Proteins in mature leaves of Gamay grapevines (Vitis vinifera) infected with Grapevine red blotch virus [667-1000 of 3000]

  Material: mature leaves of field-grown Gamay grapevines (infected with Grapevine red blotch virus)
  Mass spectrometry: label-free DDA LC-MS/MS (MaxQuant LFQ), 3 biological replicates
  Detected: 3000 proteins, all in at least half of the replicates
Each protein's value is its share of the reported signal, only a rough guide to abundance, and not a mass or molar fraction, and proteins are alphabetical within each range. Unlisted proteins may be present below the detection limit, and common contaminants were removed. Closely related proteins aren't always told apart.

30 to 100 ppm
gene	accession	name
04A18_60	C5DB41	Uncharacterized protein
adk	D7SGV3	Uncharacterized protein
ANR	D7U6G6	Anthocyanidin reductase ((2S)-flavan-3-ol-forming)
ANS	P51093	Leucoanthocyanidin dioxygenase
atp8	B6VJW7	ATPase subunit 8
B2ZP02	B2ZP02	Beta-1,3-glucanase
CHI	A5BMU2	Chalcone-flavonone isomerase family protein
CHS2	Q8W3P5	Chalcone synthase
COX5b.1	D7U0W2	Cytochrome c oxidase subunit 5b-2, mitochondrial
CysP	F6I1A2	Cysteine protease RD19A
GATA	E0CTY1	Glutamyl-tRNA(Gln) amidotransferase subunit A, chloroplastic/mitochondrial
GATB	F6H8T8	Glutamyl-tRNA(Gln) amidotransferase subunit B, chloroplastic/mitochondrial
gdhB	Q1HDV6	Glutamate dehydrogenase
Gr	D7TS92	Glutathione reductase
GSVIVT00034021001	A5BUU4	Small ribosomal subunit protein uS2
hppA	D7TZ79	Uncharacterized protein
ndhF	Q0ZIX1	NAD(P)H-quinone oxidoreductase subunit 5, chloroplastic
ndhH	Q0ZIW2	NAD(P)H-quinone oxidoreductase subunit H, chloroplastic
ndhJ	Q0ZJ17	NAD(P)H-quinone oxidoreductase subunit J, chloroplastic
ndhK	Q0ZJ16	NAD(P)H-quinone oxidoreductase subunit K, chloroplastic
petD	Q0ZIY8	Cytochrome b6-f complex subunit 4
PFP-ALPHA	F6I6W5	Pyrophosphate--fructose 6-phosphate 1-phosphotransferase subunit alpha
PPO	A0A0F7G9W3	Polyphenol oxidase
PsaN	F6I0D9	Putative photosystem I reaction center subunit N
psbF	Q0ZJ04	Cytochrome b559 subunit beta
rpl14	Q0ZIY2	Large ribosomal subunit protein uL14c
rps4	Q0ZJ18	Small ribosomal subunit protein uS4c
rps8	Q0ZIY3	Small ribosomal subunit protein uS8c
SDH1	A0A168S2B8	Shikimate dehydrogenase 1
VITISV_003070	A5CAJ7	Uridine 5'-monophosphate synthase
VITISV_003816	A5AGQ2	60S acidic ribosomal protein P2B
VITISV_005451	A5AG54	glutathione transferase
VITISV_006537	A5BJZ6	DUF7148 domain-containing protein
VITISV_006707	A5AT21	Stromal 70 kDa heat shock-related protein, chloroplastic
VITISV_007511	A5BLX0	HIT domain-containing protein
VITISV_008621	A5BWI0	T-complex protein 1 subunit delta
VITISV_009897	A5C7K4	4-hydroxy-4-methyl-2-oxoglutarate aldolase
VITISV_010073	A5BBF0	60S acidic ribosomal protein P3
VITISV_011731	A5BL32	S-(hydroxymethyl)glutathione dehydrogenase
VITISV_012500	A5B5W6	1,2-dihydroxy-3-keto-5-methylthiopentene dioxygenase
VITISV_013807	A5BU43	MI domain-containing protein
VITISV_014840	A5BUZ6	Ras-related protein RABH1b
VITISV_015673	A5BPH7	Glutamine synthetase
VITISV_017581	A5BA36	Sucrose-phosphate synthase
VITISV_018410	A5AGM9	Elongation factor 1-alpha
VITISV_018854	A5BVI0	Prohibitin
VITISV_021217	A5B9Z0	(S)-2-hydroxy-acid oxidase
VITISV_021756	A5BPX8	PCI domain-containing protein
VITISV_023381	A5AZT0	Uncharacterized protein
VITISV_024946	A5B8H7	Calcium-transporting ATPase
VITISV_025321	A5C0S2	Uncharacterized protein
VITISV_026281	A5C9Y2	Magnesium transporter MRS2-11, chloroplastic
VITISV_027750	A5ARA8	Protease Do-like PDZ domain-containing protein
VITISV_028305	A5BU26	Translocase of chloroplast
VITISV_028794	A5AVH4	Uncharacterized protein
VITISV_028800	A5AXQ8	DUF3700 domain-containing protein
VITISV_029752	A5B965	O-fucosyltransferase family protein
VITISV_033628	A5AHI1	Fumarylacetoacetase
VITISV_033718	A5BUS2	Peptidase M20 dimerisation domain-containing protein
VITISV_035026	A5BRQ4	Pathogen-related protein
VITISV_035042	A5BXB9	Heme-binding protein 2
VITISV_035368	A5BUD1	Ras-related protein RIC2
VITISV_036142	A5B5H7	leucine--tRNA ligase
VITISV_036372	A5BRX8	eRF1/Pelota-like N-terminal domain-containing protein
VITISV_037832	A5BQL4	Phosphoglucan phosphatase LSF1, chloroplastic
VITISV_038955	A5AHG5	dihydropyrimidine dehydrogenase (NADP(+))
VITISV_039858	A5BU35	60S ribosomal protein L3
VITISV_040144	A5B6T4	Lipoyl-binding domain-containing protein
VITISV_040668	A5BFG6	Peptidase M16C associated domain-containing protein
VIT_00s0227g00190	F6HCR4	HotDog ACOT-type domain-containing protein
VIT_00s0229g00020	D7U3N1	asparagine--tRNA ligase
VIT_00s0250g00020	D7SYX3	Dual specificity protein phosphatase 4
VIT_00s0265g00010	D7T0D2	2-carboxy-D-arabinitol-1-phosphatase
VIT_00s0615g00030	F6GZD1	mannitol dehydrogenase
VIT_00s0620g00020	D7TGB6	Hyaluronan/mRNA-binding protein domain-containing protein
VIT_00s0670g00010	D7TYZ1	T-complex protein 1 subunit eta
VIT_00s1547g00010	D6CH18	Photosynthetic NDH subunit of subcomplex B 4, chloroplastic
VIT_00s2086g00010	F6I7R7	Fe2OG dioxygenase domain-containing protein
VIT_00s2579g00010	F6H8F3	Phosphoserine aminotransferase
VIT_00s2851g00010	F6HDA9	STI1 domain-containing protein
VIT_01s0010g02280	F6HG36	Protein HHL1, chloroplastic
VIT_01s0010g03790	A5BM29	Nuclear transport factor 2 domain-containing protein
VIT_01s0011g00930	D7T9S4	Peptidylprolyl isomerase
VIT_01s0011g01800	D7T9J8	Inositol-1-monophosphatase
VIT_01s0011g02200	A5AP38	Glutamine synthetase
VIT_01s0011g03590	D7T943	Large ribosomal subunit protein uL15/eL18 domain-containing protein
VIT_01s0011g05300	F6HFG1	Uncharacterized protein
VIT_01s0026g00610	F6HPK8	NLR family CARD domain-containing protein 3
VIT_01s0026g01660	F6HPF1	alpha-amylase
VIT_01s0137g00420	D7SME1	Proteasome subunit beta type
VIT_01s0150g00400	D7TFL3	Calnexin-like 1
VIT_01s0150g00610	F6HJ97	DNA repair RAD52-like protein 2, chloroplastic
VIT_01s0150g00620	D7TFN3	Gut esterase 1
VIT_02s0012g00410	F6HTD3	Fe2OG dioxygenase domain-containing protein
VIT_02s0012g00580	F6HTC6	Methyltransferase
VIT_02s0012g01420	F6HT84	RRM domain-containing protein
VIT_02s0012g02160	D7TTQ8	Glycerol-3-phosphate acyltransferase, chloroplastic
VIT_02s0025g01580	A5BGY1	UDP-glucose 4-epimerase
VIT_02s0025g02890	F6HU93	Large ribosomal subunit protein uL11c
VIT_02s0025g03530	D7TVZ7	Glutamate--cysteine ligase, chloroplastic
VIT_03s0017g00640	F6HTH8	Dicarboxylate transporter 2.1, chloroplastic
VIT_03s0017g00940	F6HTI7	Cytochrome b6-f complex iron-sulfur subunit
VIT_03s0017g01350	D7TUA2	40S ribosomal protein S6
VIT_03s0038g00970	F6I1U3	Dynamin-related protein 3A
VIT_03s0038g01820	A5BQP3	Translocon-associated protein subunit alpha
VIT_03s0038g02680	F6I0Y5	Amine oxidase domain-containing protein
VIT_03s0038g03120	F6I0W2	Isopropylmalate dehydrogenase-like domain-containing protein
VIT_03s0038g04210	F6I0N8	non-specific serine/threonine protein kinase
VIT_03s0038g04490	F6I0M3	diaminopimelate decarboxylase
VIT_03s0063g00370	F6HQA7	Nitrite reductase 1
VIT_03s0063g02100	D7TPX8	Dolichyl-diphosphooligosaccharide--protein glycosyltransferase 48 kDa subunit
VIT_03s0063g02420	A5BFL3	Ras-related protein Rab7
VIT_03s0091g00080	A5AY56	S-methyl-5-thioribose kinase
VIT_04s0008g00450	D7STJ2	Uncharacterized protein
VIT_04s0008g00770	D7STM0	Serine hydroxymethyltransferase
VIT_04s0008g00820	F6H392	K Homology domain-containing protein
VIT_04s0008g01000	D7STP1	RNA helicase
VIT_04s0008g01190	F6H3N4	NAD-dependent epimerase/dehydratase domain-containing protein
VIT_04s0008g02280	F6H2U7	DUF1350 domain-containing protein
VIT_04s0008g02560	D7SU25	Protein kinase domain-containing protein
VIT_04s0008g02720	D7SU41	Uncharacterized protein
VIT_04s0008g02840	D7SU51	Putative gamma-glutamylcyclotransferase
VIT_04s0008g04690	D7SUL9	AAA+ ATPase domain-containing protein
VIT_04s0023g01970	D7SPC0	Glucose-6-phosphate 1-epimerase
VIT_04s0023g02450	D7SP77	Cysteine protease RD19A
VIT_04s0044g01480	F6I0D4	3'(2'),5'-bisphosphate nucleotidase
VIT_04s0044g01510	D7U4C5	Histone deacetylase
VIT_04s0044g01750	F6I0C1	Thioredoxin reductase
VIT_04s0079g00600	D7TA34	Glutamate decarboxylase
VIT_05s0020g00460	F6HE16	YTH domain-containing family protein
VIT_05s0020g00880	D7T698	5'-nucleotidase domain-containing protein 4
VIT_05s0020g02770	F6HDM0	DUF3700 domain-containing protein
VIT_05s0020g04110	F6HDT9	Early light-induced protein 1, chloroplastic
VIT_05s0020g04900	D7T7A4	Ureidoglycolate hydrolase
VIT_05s0049g01310	D7SZI9	Large ribosomal subunit protein eL14 domain-containing protein
VIT_05s0051g00650	F6HS56	Probable voltage-gated potassium channel subunit beta
VIT_05s0051g00860	F6HS68	Peptidoglycan binding-like domain-containing protein
VIT_05s0062g00640	F6I4F4	Glycosyltransferase
VIT_05s0062g00830	D7U9K6	S1 motif domain-containing protein
VIT_05s0077g02140	F6H6Y0	Uncharacterized protein
VIT_05s0077g02290	D7SYD9	60S ribosomal protein L22-2
VIT_05s0094g01110	D7T2J8	ACT domain-containing protein
VIT_05s0094g01120	A5BKL3	2-alkenal reductase [NAD(P)(+)]
VIT_05s0094g01480	F6HB41	4-hydroxy-tetrahydrodipicolinate reductase
VIT_05s0094g01490	D7T2N4	6,7-dimethyl-8-ribityllumazine synthase
VIT_05s0094g01550	A5BXT5	Guanosine nucleotide diphosphate dissociation inhibitor
VIT_05s0124g00390	F6I3S5	Pyruvate carboxyltransferase domain-containing protein
VIT_05s0124g00400	F6I3S6	2-isopropylmalate synthase
VIT_06s0004g01450	F6GUD0	Lipoxygenase
VIT_06s0004g03190	D7SKV3	Proteasome subunit beta
VIT_06s0004g03360	F6GTX9	Carbamoyl phosphate synthase arginine-specific large chain, chloroplastic
VIT_06s0004g03690	D7SKQ2	glutathione transferase
VIT_06s0004g03890	A5B4J3	Histone H4
VIT_06s0004g06610	D7SJX8	Peptidyl-prolyl cis-trans isomerase
VIT_06s0004g06860	D7SJV3	Clathrin heavy chain
VIT_06s0004g07380	F6GUI7	Malonyl-CoA:ACP transacylase (MAT) domain-containing protein
VIT_06s0004g08220	F6GU75	26S proteasome regulatory subunit 6B homolog
VIT_06s0009g03780	D7T131	NAD(P)-binding domain-containing protein
VIT_06s0061g00450	F6GW98	4-coumarate--CoA ligase-like 7
VIT_06s0061g00770	F6GW80	Large ribosomal subunit protein bL9c
VIT_06s0061g01530	D7SN33	acid phosphatase
VIT_06s0080g00940	F6HHD4	cyanoalanine nitrilase
VIT_07s0005g00750	A5C6H7	Sucrose synthase
VIT_07s0005g01820	D7U2L5	NIF system FeS cluster assembly NifU C-terminal domain-containing protein
VIT_07s0005g02220	F6HZE1	Chlorophyll a-b binding protein, chloroplastic
VIT_07s0005g02820	D7U2W0	Peptidase C1A papain C-terminal domain-containing protein
VIT_07s0005g04440	D7U382	NAD-dependent epimerase/dehydratase domain-containing protein
VIT_07s0005g04750	D7U3A5	Succinate dehydrogenase subunit 6, mitochondrial
VIT_07s0005g04760	D7U3A6	Carbohydrate kinase PfkB domain-containing protein
VIT_07s0005g06290	A5ATD8	Cytochrome b5 heme-binding domain-containing protein
VIT_07s0031g00200	F6H4H6	CBS domain-containing protein
VIT_07s0031g01150	D7SW18	Peptidylprolyl isomerase
VIT_07s0031g01190	D7SW22	MICOS complex subunit MIC60
VIT_07s0031g02560	D7SWF9	RCC1-like domain-containing protein
VIT_07s0104g00410	D7TPC1	Dienelactone hydrolase domain-containing protein
VIT_07s0151g00200	F6HWJ0	Enoyl reductase (ER) domain-containing protein
VIT_07s0151g00690	A5BYC0	Proteasome subunit beta
VIT_08s0007g00920	D7THJ0	Tropinone reductase-like
VIT_08s0007g01040	F6HL41	NADP-dependent oxidoreductase domain-containing protein
VIT_08s0007g01630	F6HKY1	Tubulin beta chain
VIT_08s0007g02580	D7TH48	UBC core domain-containing protein
VIT_08s0007g03250	D7TJ75	GST N-terminal domain-containing protein
VIT_08s0007g03300	F6HKL2	Iron-sulfur cluster biosynthesis family protein
VIT_08s0007g03610	D7TJ46	monodehydroascorbate reductase (NADH)
VIT_08s0007g07180	F6HLF0	Eukaryotic translation initiation factor 3 subunit C
VIT_08s0007g07530	F6HLA7	NADPH-dependent aldehyde reductase-like protein, chloroplastic
VIT_08s0007g08370	A5BIQ8	Small ribosomal subunit protein uS5
VIT_08s0007g08690	D7THV1	HP domain-containing protein
VIT_08s0007g08940	D7THT1	Nuclear pore protein
VIT_08s0032g01020	A5AFH3	MD-2-related lipid-recognition domain-containing protein
VIT_08s0040g01400	D7TQQ3	TPM domain-containing protein
VIT_08s0040g02330	A5C4C2	Elongation factor 1-alpha
VIT_08s0040g02540	F6HQY5	diaminopimelate epimerase
VIT_08s0040g03130	D7TQA7	Type II peroxiredoxin 2
VIT_08s0056g00710	F6HMU5	HIT domain-containing protein
VIT_08s0056g01690	F6HMP8	Plastidal glycolate/glycerate translocator 1, chloroplastic
VIT_08s0058g00390	F6GXU1	40S ribosomal protein S4
VIT_08s0058g01350	F6GXW5	Protein fatty acid export 3, chloroplastic
VIT_08s0058g01450	D7SQX7	Protein kinase domain-containing protein
VIT_08s0105g00490	D7SY25	Glutaredoxin domain-containing protein
VIT_08s0105g00590	D7SY30	Chlorophyll synthase, chloroplastic
VIT_09s0002g00170	D7TZI9	AAA+ ATPase domain-containing protein
VIT_09s0002g00340	F6HXL0	alanine transaminase
VIT_09s0002g01450	D7TZU0	NAD(P)-binding domain-containing protein
VIT_09s0002g01760	F6HXZ5	RNA helicase
VIT_09s0002g02240	F6HY21	Chaperonin CPN60-like 2, mitochondrial
VIT_09s0002g02330	D7U016	Uncharacterized protein
VIT_09s0002g03200	D7U090	Complex III subunit II
VIT_09s0002g04360	D7U0I4	Cyanobacterial aminoacyl-tRNA synthetase CAAD domain-containing protein
VIT_09s0002g05180	F6HX45	Cysteine-rich transmembrane domain-containing protein
VIT_09s0002g05250	D7U0Q3	Aminotransferase class I/classII large domain-containing protein
VIT_09s0002g08480	D7TZC8	Probable quinone oxidoreductase
VIT_09s0002g08670	F6HXR4	acetylornithine transaminase
VIT_09s0018g00290	D7T3T8	Photosynthetic NDH subunit of subcomplex B 1, chloroplastic
VIT_09s0054g01770	F6GYH4	Protein HIGH CHLOROPHYLL FLUORESCENCE PHENOTYPE 173, chloroplastic
VIT_10s0003g00990	D7TJI9	pyruvate decarboxylase
VIT_10s0003g01240	D7TJL0	14-3-3 domain-containing protein
VIT_10s0003g01360	F6HMA2	Oryzain alpha chain
VIT_10s0003g03180	D7TK38	Phospho-N-acetylmuramoyl-pentapeptide-transferase-like
VIT_10s0003g04180	F6HLU8	CSC1-like protein ERD4
VIT_10s0116g00950	D7SM91	Haloacid dehalogenase-like hydrolase domain-containing protein
VIT_10s0597g00030	F6HRW7	Thioredoxin domain-containing protein
VIT_11s0016g00020	A5BZP4	Eukaryotic translation initiation factor 5A
VIT_11s0016g01070	A5CBB3	Thiol protease aleurain-like
VIT_11s0016g01820	F6HGQ2	VOC domain-containing protein
VIT_11s0016g02680	F6HGX0	asparagine--tRNA ligase
VIT_11s0016g04250	D7TBR9	Fe-S cluster assembly factor HCF101, chloroplastic
VIT_11s0037g00740	D7U1F7	Carboxypeptidase
VIT_11s0052g00040	D7SQI5	L-dopachrome isomerase
VIT_11s0052g01710	D7SQ37	Xylose isomerase
VIT_11s0118g00200	F6HCG2	Sucrose-phosphate synthase
VIT_12s0028g00260	F6HRD3	phosphoribosylamine--glycine ligase
VIT_12s0034g01080	D7T043	3-isopropylmalate dehydrogenase
VIT_12s0034g01180	F6H915	Plastid lipid-associated protein/fibrillin conserved domain-containing protein
VIT_12s0035g00760	F6HK52	ATP phosphoribosyltransferase
VIT_12s0057g01240	D7TD92	indole-3-glycerol-phosphate synthase
VIT_12s0059g00710	F6HIB7	Membrane metalloprotease ARASP, chloroplastic
VIT_13s0019g00520	D7TLX7	Ras-related protein RABE1c
VIT_13s0019g01010	F6GX78	Xanthoxin dehydrogenase
VIT_13s0019g02070	F6HNV1	phosphoribosylformylglycinamidine synthase
VIT_13s0019g02490	F6HNS9	Cucumisin
VIT_13s0019g03470	D7TMG2	Eukaryotic translation initiation factor 3 subunit F
VIT_13s0047g00170	F6HIW7	RING-type domain-containing protein
VIT_13s0047g01050	D7TF60	valine--tRNA ligase
VIT_13s0064g01390	F6HB97	60S ribosomal protein L6
VIT_13s0067g02560	D7T4E9	GATA-type transcription activator N-terminal domain-containing protein
VIT_13s0067g03810	F6HC12	Cytochrome c oxidase subunit 6b-1
VIT_13s0073g00120	A5BHY1	40S ribosomal protein S17
VIT_13s0073g00250	D7T3C6	Uricase
VIT_13s0147g00210	F6GYX6	Uncharacterized protein
VIT_13s0156g00180	D7TNT9	Citrate synthase
VIT_14s0006g01880	F6HSM4	ATP-dependent Clp protease proteolytic subunit
VIT_14s0006g03200	D7TT48	T-complex protein 1 subunit zeta 1
VIT_14s0006g03230	A5C3B4	14-3-3 protein 4
VIT_14s0030g01740	D7TUM8	Zeta-carotene desaturase
VIT_14s0036g00480	F6H622	Tyrosine--tRNA ligase
VIT_14s0060g00550	D7UA89	ATP citrate synthase
VIT_14s0060g02360	A5B8T6	Histone H2A
VIT_14s0066g01100	A5BNW8	monodehydroascorbate reductase (NADH)
VIT_14s0066g02380	A5AEQ0	Protein transport protein SEC13-like B
VIT_14s0068g00500	F6H404	UDP-glycosyltransferase 83A1
VIT_14s0081g00240	F6HVK5	phosphoribosylaminoimidazole carboxylase
VIT_14s0083g00070	D7SMQ6	Thylakoid membrane protein slr0575
VIT_14s0108g00590	F6H5S6	AAA+ ATPase domain-containing protein
VIT_14s0108g00940	F6H5U3	Starch synthase, chloroplastic/amyloplastic
VIT_14s0108g01290	F6H5W4	Uncharacterized protein
VIT_14s0108g01560	D7SXJ4	Alpha-1,4 glucan phosphorylase
VIT_14s0128g00370	D7U1Z6	serine--tRNA ligase
VIT_15s0021g01420	D7SLZ5	Hyaluronan/mRNA-binding protein domain-containing protein
VIT_15s0021g01430	F6GVB3	glycine--tRNA ligase
VIT_15s0021g02230	D7SLU3	T-complex protein 1 subunit alpha
VIT_15s0046g01760	D7UCH9	Reticulon-like protein
VIT_15s0046g01780	D7UCH7	Large ribosomal subunit protein uL5c
VIT_15s0046g02910	D7UC81	50S ribosomal protein L21, chloroplastic
VIT_15s0046g03340	F6I6I9	acetyl-CoA carboxytransferase
VIT_15s0046g03520	D7UC38	Phosphomannomutase
VIT_15s0048g00350	D0VBC7	3-phosphoshikimate 1-carboxyvinyltransferase
VIT_15s0048g00900	D7U7S6	Proteasome subunit beta type
VIT_16s0013g00520	D7U755	GTP-binding protein YPTM2
VIT_16s0022g02170	F6HAR2	alpha-L-fucosidase
VIT_16s0039g01860	D7T7N4	RRM domain-containing protein
VIT_16s0050g00080	A5C962	Remorin
VIT_16s0098g01200	E0CVA1	Probable 6-phosphogluconolactonase
VIT_16s0098g01630	E0CV68	Importin N-terminal domain-containing protein
VIT_16s0098g01650	E0CV66	protein-serine/threonine phosphatase
VIT_17s0000g00280	F6GT42	Uncharacterized protein
VIT_17s0000g00870	F6I1V9	D-cysteine desulfhydrase
VIT_17s0000g01200	D7SH03	CBS domain-containing protein CBSCBSPB1
VIT_17s0000g01240	F6GSW3	Gamma carbonic anhydrase-like 2, mitochondrial
VIT_17s0000g01640	F6GST5	Myb-like domain-containing protein
VIT_17s0000g01840	D7SGU1	3-oxoacyl-[acyl-carrier-protein] reductase
VIT_17s0000g03870	D7SIX7	Phosphatase PP2A regulatory subunit A/Splicing factor 3B subunit 1-like HEAT repeat domain-containing protein
VIT_17s0000g05250	F6GTD1	Uncharacterized protein
VIT_17s0000g06670	A5B605	Eukaryotic translation initiation factor 5A
VIT_17s0000g07610	D7SHY6	NADH-ubiquinone reductase complex 1 MLRQ subunit
VIT_17s0000g08660	D7SHP6	anthranilate phosphoribosyltransferase
VIT_17s0000g08840	D7SHN0	Trans-2-enoyl-CoA reductase, mitochondrial
VIT_17s0000g08890	D7SHM5	Cell division cycle protein 48-like
VIT_17s0053g00620	D7TXR6	Nascent polypeptide-associated complex subunit beta
VIT_18s0001g00060	E0CQR2	1,4-alpha-glucan branching enzyme
VIT_18s0001g00480	F6H0C8	CCT-beta
VIT_18s0001g00510	E0CQU0	Prolyl endopeptidase
VIT_18s0001g04980	F6H0V3	Uncharacterized protein
VIT_18s0001g05720	E0CRL1	14-3-3 domain-containing protein
VIT_18s0001g07240	A5AX75	14-3-3 domain-containing protein
VIT_18s0001g10590	F6GZZ6	Protein TIC 22, chloroplastic
VIT_18s0001g10820	A5C6V1	26S proteasome non-ATPase regulatory subunit 14-like
VIT_18s0001g10830	E0CP87	Patatin
VIT_18s0001g11150	F6H1E1	Peptidase S9 prolyl oligopeptidase catalytic domain-containing protein
VIT_18s0001g11750	A5BPF9	Small ribosomal subunit protein uS9c
VIT_18s0001g12370	E0CQ39	Glucose-6-phosphate isomerase
VIT_18s0001g12760	F6H059	Proteasome subunit alpha type
VIT_18s0001g12780	E0CQF4	ornithine carbamoyltransferase
VIT_18s0001g13920	F6H070	Methyltransferase type 11 domain-containing protein
VIT_18s0041g00430	F6I407	Patellin-5
VIT_18s0072g00120	F6GY64	Light-harvesting complex-like protein OHP2, chloroplastic
VIT_18s0089g01390	D7SMS4	Ycf3-interacting protein 1, chloroplastic
VIT_18s0122g00630	D7UDF6	NAD-dependent epimerase/dehydratase domain-containing protein
VIT_18s0122g00890	D7UDD5	Dolichyl-diphosphooligosaccharide--protein glycosyltransferase subunit 1
VIT_18s0157g00200	D7SXZ2	Dehydrogenase/reductase SDR family member 12
VIT_19s0014g00400	F6H2K9	Large ribosomal subunit protein uL13c
VIT_19s0014g00980	F6H1W5	folate gamma-glutamyl hydrolase
VIT_19s0014g01330	F6H2N2	Uroporphyrinogen decarboxylase
VIT_19s0014g01420	F6H2P0	14-3-3 domain-containing protein
VIT_19s0014g01520	F6H2P8	DJ-1/PfpI domain-containing protein
VIT_19s0014g01890	F6H1Z5	Enoyl reductase (ER) domain-containing protein
VIT_19s0014g04970	A5B7W2	KOW domain-containing protein
VIT_19s0015g01690	F6I4W6	Fe-S metabolism associated domain-containing protein
VIT_19s0085g00260	A5B8K7	Sulfurtransferase
VIT_19s0085g00820	F6H9U0	Inosine-5-monophosphate dehydrogenase
VIT_19s0090g00810	F6HEQ3	Glutamine amidotransferase domain-containing protein
VIT_19s0090g01570	F6HEM1	40S ribosomal protein S8
WSK_1030	F6H727	UspA domain-containing protein
ycf2-A	Q0ZIV6	Protein Ycf2